# mvaD – Phosphomevalonate decarboxylase in Haloferax volcanii [D4GXZ3]

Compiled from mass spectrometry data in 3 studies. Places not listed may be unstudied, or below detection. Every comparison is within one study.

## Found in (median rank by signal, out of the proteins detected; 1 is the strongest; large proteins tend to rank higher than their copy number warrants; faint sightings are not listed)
• cultured cells; rank 380 of 2100 (2 studies, 200 to 560)

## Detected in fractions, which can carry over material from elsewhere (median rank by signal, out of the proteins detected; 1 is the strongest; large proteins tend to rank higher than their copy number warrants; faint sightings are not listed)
• cultured cells, soluble fraction; rank 150 of 2200 (1 study)
• cultured cells, membranes; rank 240 of 2200 (1 study)